# fbp, Fructose-1,6-bisphosphatase class 1, Pseudomonas putida

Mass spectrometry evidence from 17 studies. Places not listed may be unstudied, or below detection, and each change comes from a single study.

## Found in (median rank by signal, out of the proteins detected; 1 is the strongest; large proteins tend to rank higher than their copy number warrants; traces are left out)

cultured cells — rank 350 of 2000 (16 studies, middle half 300 to 430)

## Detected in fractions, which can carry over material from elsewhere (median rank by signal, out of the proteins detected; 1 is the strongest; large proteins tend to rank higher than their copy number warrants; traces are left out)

cultured cells, membranes — rank 210 of 2400 (1 study)

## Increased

2-aminoethylphosphonate as sole phosphorus source vs low phosphate [membrane-enriched fraction of cultured Pseudomonas putida BIRD-1 ΔaepXVW mutant cells]: 1.5× (n=3)